== Plasmodium falciparum PF3D7_0619700, F-box domain-containing protein [C6KT37] ==

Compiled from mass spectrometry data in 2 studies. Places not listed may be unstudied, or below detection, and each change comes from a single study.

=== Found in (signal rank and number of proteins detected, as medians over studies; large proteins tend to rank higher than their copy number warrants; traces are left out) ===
- gametocytes  no. 1700 of 4300 (1 study)
- cultured cells  no. 1600 of 3900 (2 studies, 970 to 2300)

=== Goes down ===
- GD1 knockout vs wild type, day 3 — Plasmodium falciparum gametocytes in cultured human red blood cells — 1.6-fold (n=5)
- GD1 knockout vs wild type, day 5 — Plasmodium falciparum gametocytes in cultured human red blood cells — 2-fold (n=5)